Pseudomonas putida paxB (Toxin secretion ATP-binding protein)

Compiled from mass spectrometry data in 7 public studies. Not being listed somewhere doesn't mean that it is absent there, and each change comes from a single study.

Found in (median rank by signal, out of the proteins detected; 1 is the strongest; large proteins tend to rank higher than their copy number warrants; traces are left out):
• cultured cells	#860 of 2100 (7 studies, 480 to 1300)

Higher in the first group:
• CRISPRi PP_0368+PP_0812+PP_0813+PP_0815 vs control strain — Pseudomonas putida KT2440 CRISPRi strains engineered for isoprenol production — 1.5× (n=3)
• CRISPRi PP_0751+PP_0815+PP_4189 vs control strain — Pseudomonas putida KT2440 CRISPRi strains engineered for isoprenol production — 1.5× (n=3)
• CRISPRi PP_0751+PP_4192 vs control strain — Pseudomonas putida KT2440 CRISPRi strains engineered for isoprenol production — 2× (n=3)
• CRISPRi PP_0812+PP_0815+PP_4189 vs control strain — Pseudomonas putida KT2440 CRISPRi strains engineered for isoprenol production — 1.5× (n=3); this study has 2 more such comparisons

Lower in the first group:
• isoprenol vs no isoprenol — Pseudomonas putida KT2440 strain HGL0496 cultured in M9 glucose medium — 1.8× (n=3)
• isoprenol vs no isoprenol — Pseudomonas putida KT2440 strain HGL0500 cultured in M9 glucose medium — 1.6× (n=3)